POFUT1 – Protein O-fucosyltransferase 1 in Chlorocebus sabaeus

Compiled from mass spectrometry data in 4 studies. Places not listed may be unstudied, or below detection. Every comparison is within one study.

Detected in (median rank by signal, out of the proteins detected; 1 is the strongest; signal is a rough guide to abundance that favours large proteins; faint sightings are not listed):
Vero E6 cells (Chlorocebus sabaeus with Severe acute respiratory syndrome coronavirus 2)  no. 1600 of 5300 (2 studies, 1600 to 1700)
Vero E6 cells  no. 1800 of 5100 (2 studies, 1400 to 2200)
COS-7 cells  no. 2600 of 7900 (1 study)